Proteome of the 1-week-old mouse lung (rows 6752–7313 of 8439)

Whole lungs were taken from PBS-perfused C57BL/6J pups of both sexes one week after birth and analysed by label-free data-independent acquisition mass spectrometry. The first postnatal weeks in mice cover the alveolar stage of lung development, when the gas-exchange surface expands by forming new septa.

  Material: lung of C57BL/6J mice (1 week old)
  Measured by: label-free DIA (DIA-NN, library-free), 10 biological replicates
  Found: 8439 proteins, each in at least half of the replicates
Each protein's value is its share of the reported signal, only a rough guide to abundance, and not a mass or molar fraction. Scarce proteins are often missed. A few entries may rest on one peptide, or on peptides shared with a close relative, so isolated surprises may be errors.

Rank,Gene,Share (ppm),Found in
6752,Pld1,5.4,10/10
6753,Reg3g,5.4,8/10
6754,Abhd17c,5.4,10/10
6755,Alg12,5.4,10/10
6756,Pclaf,5.3,10/10
6757,Vhl,5.3,9/10
6758,Mrps11,5.3,10/10
6759,Slc25a31,5.3,8/10
6760,Ighv9-3,5.3,10/10
6761,F2rl2,5.3,8/10
6762,Etfrf1,5.3,10/10
6763,Adck1,5.3,10/10
6764,Gm5678,5.3,9/10
6765,Agr3,5.3,10/10
6766,Farp2,5.3,10/10
6767,Atad5,5.3,7/10
6768,Slc30a5,5.3,10/10
6769,Sdad1,5.3,10/10
6770,Map4k2,5.3,10/10
6771,Hps6,5.3,8/10
6772,Eya3,5.3,10/10
6773,Gpr180,5.3,10/10
6774,Clk3,5.3,9/10
6775,Mettl1,5.3,10/10
6776,Notch3,5.3,10/10
6777,Dync2li1,5.3,10/10
6778,Kcp,5.3,10/10
6779,Rprd1a,5.3,10/10
6780,Abcd4,5.3,8/10
6781,Tdrp,5.3,10/10
6782,Cep131,5.3,10/10
6783,Snx24,5.3,10/10
6784,Drosha,5.3,9/10
6785,Ncoa1,5.3,10/10
6786,Adcy4,5.3,10/10
6787,Pde2a,5.3,9/10
6788,Tgfb2,5.3,10/10
6789,Abhd5,5.3,10/10
6790,Cep76,5.3,8/10
6791,Pdpn,5.3,5/10
6792,Tpst2,5.2,10/10
6793,Tmsb4x,5.2,9/10
6794,Mocs2,5.2,9/10
6795,Pex16,5.2,8/10
6796,Spire1,5.2,5/10
6797,C1ra,5.2,10/10
6798,Hmgn3,5.2,9/10
6799,Ssbp4,5.2,10/10
6800,Alg1,5.2,10/10
6801,Cradd,5.2,10/10
6802,Prkab2,5.2,10/10
6803,B4gat1,5.2,10/10
6804,Arfgef3,5.2,10/10
6805,Ehbp1,5.2,10/10
6806,Gm32717,5.2,10/10
6807,Tyw1,5.2,10/10
6808,Chchd7,5.2,8/10
6809,Alg6,5.2,8/10
6810,Ep300,5.2,10/10
6811,Abhd6,5.2,10/10
6812,Sipa1l1,5.2,10/10
6813,Sacs,5.2,10/10
6814,Chek2,5.2,10/10
6815,Xylb,5.2,10/10
6816,Sipa1l2,5.2,10/10
6817,C2cd2l,5.2,10/10
6818,Gm10033,5.2,10/10
6819,C1qb,5.2,10/10
6820,Rab11fip4,5.2,7/10
6821,Tgfbrap1,5.2,10/10
6822,Cenpc,5.2,10/10
6823,Dtnbp1,5.2,10/10
6824,Stx11,5.2,10/10
6825,Hgfac,5.2,10/10
6826,Muc4,5.2,7/10
6827,Ccm2,5.2,10/10
6828,Igfbp3,5.2,10/10
6829,Mgrn1,5.2,10/10
6830,Odf2,5.2,10/10
6831,Fcf1,5.2,10/10
6832,Adcy9,5.2,10/10
6833,Taf5l,5.1,10/10
6834,Irx2,5.1,10/10
6835,Heca,5.1,10/10
6836,Slc16a10,5.1,9/10
6837,C8g,5.1,7/10
6838,Dxo,5.1,10/10
6839,Pomt1,5.1,8/10
6840,Naa16,5.1,10/10
6841,Rce1,5.1,10/10
6842,Kntc1,5.1,10/10
6843,Retsat,5.1,10/10
6844,Cby1,5.1,10/10
6845,Rtn4ip1,5.1,9/10
6846,Stk17b,5.1,10/10
6847,Kctd17,5.1,10/10
6848,Gimap5,5.1,10/10
6849,Kdelr2,5.1,10/10
6850,Rnf185,5.1,9/10
6851,Cd55,5.1,10/10
6852,Ankib1,5.1,10/10
6853,Pclo,5.1,6/10
6854,Cmss1,5.1,10/10
6855,Dynlrb2,5.1,10/10
6856,Spen,5.1,10/10
6857,Plpp6,5.1,10/10
6858,Hsd17b7,5.1,10/10
6859,Nsd3,5.1,10/10
6860,Arid3a,5.1,8/10
6861,Il1rn,5.1,10/10
6862,Mphosph6,5.1,9/10
6863,Miga2,5,7/10
6864,Orc4,5,10/10
6865,Ctdnep1,5,6/10
6866,Cd177,5,10/10
6867,Krt80,5,10/10
6868,Pomgnt2,5,10/10
6869,Reln,5,10/10
6870,Lmtk2,5,9/10
6871,Amotl1,5,10/10
6872,Utp14a,5,10/10
6873,Plac9,5,5/10
6874,Cyp2b19,5,10/10
6875,Ric1,5,10/10
6876,Xpr1,5,10/10
6877,Pitpnm1,5,10/10
6878,Capn5,5,10/10
6879,Ints15,5,10/10
6880,Zbtb20,5,10/10
6881,Ccnd2,5,8/10
6882,Zfp869,5,10/10
6883,Zgpat,5,10/10
6884,Zdhhc6,5,10/10
6885,Galnt4,5,10/10
6886,Actr5,5,10/10
6887,Mdm1,5,10/10
6888,Gdap2,5,10/10
6889,Ednrb,5,10/10
6890,Ddx51,5,10/10
6891,Rexo4,5,9/10
6892,Abl2,5,10/10
6893,Kptn,5,10/10
6894,Aplf,5,10/10
6895,Mul1,5,6/10
6896,Stap2,5,10/10
6897,Parp2,5,10/10
6898,Psenen,5,10/10
6899,Fras1,4.9,10/10
6900,Gins1,4.9,7/10
6901,Sncg,4.9,6/10
6902,Arfrp1,4.9,10/10
6903,Peds1,4.9,7/10
6904,Med11,4.9,10/10
6905,Gja4,4.9,10/10
6906,Entpd2,4.9,10/10
6907,Tlk1,4.9,10/10
6908,Usp6nl,4.9,10/10
6909,Maz,4.9,10/10
6910,Pcf11,4.9,10/10
6911,Chtf18,4.9,10/10
6912,Rassf8,4.9,10/10
6913,Isca1,4.9,10/10
6914,Ganc,4.9,10/10
6915,Mapk13,4.9,7/10
6916,Ift81,4.9,10/10
6917,Arhgap26,4.9,10/10
6918,Camkk2,4.9,7/10
6919,Fdft1,4.9,8/10
6920,Klf4,4.9,10/10
6921,Plxna2,4.9,10/10
6922,Nckap5,4.9,10/10
6923,Nsmce4a,4.9,10/10
6924,Tlr3,4.9,10/10
6925,Ltc4s,4.9,5/10
6926,Dcaf5,4.9,10/10
6927,Trim32,4.9,10/10
6928,Vmac,4.9,10/10
6929,Shpk,4.9,9/10
6930,Lbp,4.9,10/10
6931,Igkv13-84,4.9,9/10
6932,Sirt7,4.9,10/10
6933,Ogfod1,4.9,10/10
6934,Vgll4,4.9,10/10
6935,Mpdz,4.9,10/10
6936,Prkaa2,4.9,10/10
6937,Acoxl,4.9,10/10
6938,Mapk7,4.9,10/10
6939,Leng8,4.9,10/10
6940,Polr3b,4.9,7/10
6941,Proser1,4.9,10/10
6942,Gp9,4.9,8/10
6943,Arhgef10l,4.9,10/10
6944,Rif1,4.9,10/10
6945,Fam151b,4.9,10/10
6946,Hmg20b,4.9,10/10
6947,Elp6,4.9,9/10
6948,Scarf1,4.9,10/10
6949,Zmym3,4.9,10/10
6950,Polr2m,4.8,10/10
6951,Gle1,4.8,10/10
6952,Znf608,4.8,10/10
6953,Mon1b,4.8,10/10
6954,Atg9a,4.8,10/10
6955,Klhdc2,4.8,10/10
6956,Atrn,4.8,10/10
6957,Mturn,4.8,10/10
6958,Uqcc5,4.8,10/10
6959,Cdc42se1,4.8,10/10
6960,Pmf1,4.8,10/10
6961,Csnk1g1,4.8,10/10
6962,Pdcd2,4.8,10/10
6963,Rint1,4.8,10/10
6964,Rrp8,4.8,10/10
6965,Psen2,4.8,10/10
6966,Lcp2,4.8,10/10
6967,Ccdc144b,4.8,10/10
6968,Wdr4,4.8,10/10
6969,Vars2,4.7,10/10
6970,Ccnd3,4.7,10/10
6971,Icoslg,4.7,10/10
6972,Prr15l,4.7,10/10
6973,Ube2s,4.7,10/10
6974,Lysmd2,4.7,10/10
6975,Tcf3,4.7,9/10
6976,Dph1,4.7,10/10
6977,Myo7a,4.7,7/10
6978,Cd163,4.7,8/10
6979,Ntn1,4.7,10/10
6980,Aurkb,4.7,6/10
6981,Rnf25,4.7,7/10
6982,Foxj2,4.7,9/10
6983,Crbn,4.7,10/10
6984,Ighv1-15,4.7,9/10
6985,Ing3,4.7,10/10
6986,Ep400,4.7,10/10
6987,Grb14,4.7,10/10
6988,Frs2,4.7,10/10
6989,Col4a5,4.7,6/10
6990,Rgs6,4.7,10/10
6991,Gm10490,4.7,7/10
6992,Mzt1,4.7,10/10
6993,Ark2n,4.7,10/10
6994,Cit,4.7,10/10
6995,Abcc4,4.7,10/10
6996,Ess2,4.7,10/10
6997,Prkag2,4.7,10/10
6998,Wdr75,4.7,10/10
6999,Xirp2,4.7,6/10
7000,Pgap2,4.7,9/10
7001,Vangl2,4.7,10/10
7002,F8a1,4.7,10/10
7003,Ercc3,4.7,10/10
7004,Ttc28,4.7,10/10
7005,Mrpl30,4.7,8/10
7006,Zer1,4.7,10/10
7007,Mrpl48,4.7,8/10
7008,Rai1,4.7,10/10
7009,Pcbp4,4.7,7/10
7010,Gm8011,4.7,10/10
7011,Cars2,4.7,8/10
7012,Zfp36l1,4.6,10/10
7013,Crppa,4.6,10/10
7014,Flcn,4.6,10/10
7015,Yae1d1,4.6,6/10
7016,Znrf1,4.6,10/10
7017,Slc16a7,4.6,10/10
7018,Slc7a6os,4.6,10/10
7019,Jam2,4.6,10/10
7020,Cyth4,4.6,9/10
7021,Tmem50a,4.6,10/10
7022,Lmbrd2,4.6,10/10
7023,Ncapd3,4.6,10/10
7024,Bod1,4.6,10/10
7025,Gramd4,4.6,10/10
7026,Rassf7,4.6,9/10
7027,Nubpl,4.6,10/10
7028,Smc5,4.6,10/10
7029,Sult5a1,4.6,9/10
7030,Iglc1,4.6,10/10
7031,Svep1,4.6,10/10
7032,Snx25,4.6,10/10
7033,Nectin1,4.6,10/10
7034,Fam110a,4.6,10/10
7035,Ireb2,4.6,10/10
7036,Mcur1,4.6,10/10
7037,Mthfsd,4.6,9/10
7038,Slit2,4.6,10/10
7039,Ift122,4.6,10/10
7040,Ppp1r37,4.6,10/10
7041,Atf2,4.6,10/10
7042,Adap1,4.6,10/10
7043,Rab2b,4.6,10/10
7044,Gas1,4.6,10/10
7045,Nusap1,4.6,10/10
7046,Mkrn2,4.6,6/10
7047,Ccnt2,4.6,10/10
7048,Slc25a32,4.6,10/10
7049,Ifitm1,4.6,8/10
7050,Q8R3Y5,4.6,10/10
7051,Myo9a,4.6,10/10
7052,Tspoap1,4.6,10/10
7053,Ap4e1,4.6,10/10
7054,Sbspon,4.6,9/10
7055,Chac2,4.5,10/10
7056,Sirt1,4.5,10/10
7057,Plekha7,4.5,10/10
7058,Mrps33,4.5,10/10
7059,Slc44a4,4.5,5/10
7060,Lrrc41,4.5,10/10
7061,Cep350,4.5,10/10
7062,Slc1a1,4.5,9/10
7063,Cldn7,4.5,10/10
7064,Hook1,4.5,10/10
7065,Spc24,4.5,10/10
7066,Mapk8ip3,4.5,10/10
7067,Plau,4.5,10/10
7068,Mcrs1,4.5,10/10
7069,Mill2,4.5,10/10
7070,Ccdc86,4.5,9/10
7071,Znf346,4.5,10/10
7072,Kng2,4.5,8/10
7073,Adam15,4.5,10/10
7074,Nop14,4.5,10/10
7075,Banp,4.5,10/10
7076,Fars2,4.5,8/10
7077,Hbq1b,4.5,6/10
7078,Bid,4.5,6/10
7079,Apbb2,4.5,10/10
7080,Oas1a,4.5,10/10
7081,Adamts2,4.5,10/10
7082,Osbpl10,4.5,10/10
7083,Gemin4,4.5,10/10
7084,Fggy,4.5,10/10
7085,Cep192,4.5,10/10
7086,Ino80c,4.5,10/10
7087,Arsk,4.5,10/10
7088,Robo4,4.5,10/10
7089,Fbxo21,4.4,10/10
7090,Rin2,4.4,10/10
7091,Tbc1d22b,4.4,8/10
7092,Arl6ip6,4.4,9/10
7093,Scamp5,4.4,9/10
7094,Mmrn1,4.4,10/10
7095,Prdm2,4.4,10/10
7096,Mrps10,4.4,10/10
7097,Setd2,4.4,10/10
7098,Spint2,4.4,9/10
7099,Gins3,4.4,10/10
7100,Zhx3,4.4,10/10
7101,Isoc2b,4.4,9/10
7102,Atad2,4.4,10/10
7103,Galnt7,4.4,10/10
7104,Coa5,4.4,10/10
7105,Rcor3,4.4,10/10
7106,Wdr83,4.4,9/10
7107,Fcgr2,4.4,6/10
7108,Pja1,4.4,10/10
7109,Nsd1,4.4,10/10
7110,Lrrn4,4.4,10/10
7111,Jmjd7,4.4,10/10
7112,Zdhhc21,4.4,10/10
7113,Fbxw17,4.4,10/10
7114,Ighv1-26,4.4,10/10
7115,Mrpl54,4.4,6/10
7116,Maco1,4.4,8/10
7117,Dgke,4.4,10/10
7118,Pdp2,4.4,8/10
7119,Coro2a,4.3,10/10
7120,rp9,4.3,10/10
7121,Daxx,4.3,10/10
7122,Cdc27,4.3,10/10
7123,Smim8,4.3,5/10
7124,Q91WE4,4.3,10/10
7125,Cercam,4.3,10/10
7126,Pla2g10,4.3,8/10
7127,Ell,4.3,10/10
7128,Pick1,4.3,10/10
7129,Wdr59,4.3,10/10
7130,Micall1,4.3,10/10
7131,H2-M3,4.3,6/10
7132,Xxylt1,4.3,10/10
7133,Foxo3,4.3,10/10
7134,Rspry1,4.3,10/10
7135,Ak6,4.3,9/10
7136,Ighv5-17,4.3,9/10
7137,Mphosph10,4.3,10/10
7138,Reep4,4.3,6/10
7139,Atl1,4.3,10/10
7140,C8b,4.3,9/10
7141,Tpcn1,4.3,10/10
7142,Crybg3,4.3,10/10
7143,Fam47e,4.3,9/10
7144,Sec22a,4.3,7/10
7145,Grid2,4.3,10/10
7146,Dkk3,4.3,10/10
7147,Hax1,4.3,6/10
7148,Ino80,4.3,10/10
7149,Mrps14,4.2,8/10
7150,Sav1,4.2,10/10
7151,Nmnat1,4.2,9/10
7152,Cmtm7,4.2,10/10
7153,Trim65,4.2,10/10
7154,Rbm4b,4.2,10/10
7155,Ssna1,4.2,10/10
7156,Pno1,4.2,10/10
7157,Igkv5-48,4.2,10/10
7158,Slc25a46,4.2,9/10
7159,Polr3d,4.2,10/10
7160,Dph5,4.2,10/10
7161,Pigb,4.2,10/10
7162,Eepd1,4.2,8/10
7163,Gxylt1,4.2,10/10
7164,Nav1,4.2,10/10
7165,Armcx2,4.2,10/10
7166,Sde2,4.2,10/10
7167,Cpn2,4.2,6/10
7168,Ddx19b,4.2,9/10
7169,Cfap410,4.2,10/10
7170,Trmt61a,4.2,10/10
7171,Dok3,4.2,10/10
7172,Ankrd54,4.2,9/10
7173,Rb1,4.2,10/10
7174,Tbx4,4.2,10/10
7175,Slc7a10,4.2,7/10
7176,Mettl14,4.2,10/10
7177,Epb41l4b,4.2,10/10
7178,Cd14,4.2,10/10
7179,Olfml2b,4.2,10/10
7180,Wdr55,4.2,9/10
7181,Helz,4.2,10/10
7182,Ttc7b,4.2,10/10
7183,Mrpl20,4.2,9/10
7184,Rnf141,4.2,10/10
7185,Cacul1,4.1,10/10
7186,Ces1e,4.1,10/10
7187,Csnk1g2,4.1,10/10
7188,Ap4s1,4.1,10/10
7189,Madd,4.1,10/10
7190,Snx8,4.1,10/10
7191,Arhgap32,4.1,9/10
7192,Wwox,4.1,10/10
7193,Rufy2,4.1,10/10
7194,Arhgap30,4.1,10/10
7195,Usp38,4.1,10/10
7196,Ero1b,4.1,10/10
7197,Oma1,4.1,10/10
7198,Sp110,4.1,10/10
7199,Gtf2h5,4.1,9/10
7200,Custos,4.1,10/10
7201,Epha4,4.1,10/10
7202,Calhm2,4.1,10/10
7203,Fbxl18,4.1,8/10
7204,Aebp2,4.1,10/10
7205,Ormdl1,4.1,7/10
7206,Saysd1,4.1,10/10
7207,Dph6,4.1,10/10
7208,Ccnyl1,4.1,6/10
7209,Rfesd,4.1,6/10
7210,Fra10ac1,4.1,10/10
7211,Kcnh4,4.1,10/10
7212,Ciz1,4.1,10/10
7213,Slc7a6,4.1,10/10
7214,Nudt10/Nudt11,4.1,10/10
7215,Mad2l1bp,4.1,10/10
7216,Igkv1-135,4.1,5/10
7217,Ikzf1,4.1,9/10
7218,Irak1,4.1,10/10
7219,Gigyf1,4.1,10/10
7220,Phf21a,4,10/10
7221,Dact3,4,10/10
7222,Iba57,4,6/10
7223,Ltb,4,10/10
7224,Tnfaip8l2,4,7/10
7225,Ppp2r3a,4,9/10
7226,Rhoj,4,10/10
7227,Ckap2,4,9/10
7228,Cacna1a,4,10/10
7229,Rgs19,4,9/10
7230,Atp6v1c2,4,10/10
7231,Dnajb13,4,9/10
7232,Pikfyve,4,10/10
7233,Rapgef6,4,10/10
7234,Riok1,4,10/10
7235,Rgl3,4,10/10
7236,Mast4,4,10/10
7237,St3gal1,4,7/10
7238,P18528,4,9/10
7239,Fbxw9,4,7/10
7240,Ercc2,4,10/10
7241,Dennd4a,4,9/10
7242,Pcdhb14,4,10/10
7243,Dolk,4,10/10
7244,Ccdc117,4,10/10
7245,Mfsd5,4,10/10
7246,Prpf40b,4,10/10
7247,Plet1,4,10/10
7248,Traf5,4,10/10
7249,Fam221b,4,8/10
7250,Nsd2,4,9/10
7251,Gpn3,4,10/10
7252,Cyp2a12,4,5/10
7253,Atp9b,3.9,10/10
7254,Rab11a,3.9,10/10
7255,Ighv1-76,3.9,6/10
7256,Cpne8,3.9,10/10
7257,Rsbn1,3.9,10/10
7258,Med13,3.9,10/10
7259,Cwf19l2,3.9,10/10
7260,Rpap1,3.9,10/10
7261,Pld2,3.9,10/10
7262,Map2k5,3.9,10/10
7263,Znf281,3.9,10/10
7264,Sgk3,3.9,10/10
7265,Mafg,3.9,5/10
7266,Prickle2,3.9,10/10
7267,Mbip,3.9,8/10
7268,Atp13a3,3.9,10/10
7269,Utp25,3.9,10/10
7270,Grb7,3.9,10/10
7271,Vstm4,3.9,10/10
7272,Rbm12b2,3.9,10/10
7273,Abhd17b,3.9,10/10
7274,Slc25a25,3.9,9/10
7275,Gngt2,3.9,10/10
7276,Wars2,3.9,10/10
7277,Ttc5,3.9,10/10
7278,Pik3cd,3.9,10/10
7279,LRWD1,3.9,10/10
7280,Fat3,3.9,8/10
7281,Ppp4r3b,3.9,10/10
7282,Sprtn,3.9,10/10
7283,Rfx3,3.9,10/10
7284,Unc13b,3.9,7/10
7285,Slc20a2,3.9,9/10
7286,Pglyrp2,3.9,8/10
7287,Tmcc1,3.9,8/10
7288,Adrb2,3.9,10/10
7289,Tmem181a,3.8,10/10
7290,Chd1,3.8,9/10
7291,Znf24,3.8,10/10
7292,Snx14,3.8,10/10
7293,Dhx32,3.8,10/10
7294,Mapkbp1,3.8,7/10
7295,Gpr89,3.8,10/10
7296,Zfp57,3.8,10/10
7297,Ankrd10,3.8,10/10
7298,Rabepk,3.8,6/10
7299,Mrtfa,3.8,10/10
7300,Fbxo28,3.8,10/10
7301,Katnal1,3.8,6/10
7302,Atp6ap2,3.8,10/10
7303,Znf771,3.8,10/10
7304,Ccnl1,3.8,10/10
7305,Mastl,3.8,10/10
7306,Ift140,3.8,10/10
7307,Nudt12,3.8,9/10
7308,Atp11b,3.8,10/10
7309,Stxbp4,3.8,10/10
7310,Mtif2,3.8,7/10
7311,Glcci1,3.8,10/10
7312,Ssc5d,3.8,10/10
7313,Slc26a2,3.8,10/10